**Oryza sativa BURP domain-containing protein 3 (BURP3) [Q942D4]**

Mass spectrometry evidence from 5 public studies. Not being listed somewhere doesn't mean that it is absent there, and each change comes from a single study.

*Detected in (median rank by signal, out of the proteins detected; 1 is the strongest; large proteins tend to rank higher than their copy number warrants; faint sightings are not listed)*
shoot; rank 1800 of 4300 (1 study)
shoot (Oryza sativa with Rhizoctonia solani); rank 2000 of 4300 (1 study)
leaf; rank 1800 of 2900 (3 studies, 730 to 4600)
seedling; rank 2500 of 4200 (1 study)

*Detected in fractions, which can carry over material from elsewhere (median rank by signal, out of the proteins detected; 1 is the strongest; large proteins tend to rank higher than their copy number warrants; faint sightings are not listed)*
shoot, extracellular vesicles; rank 400 of 3900 (1 study)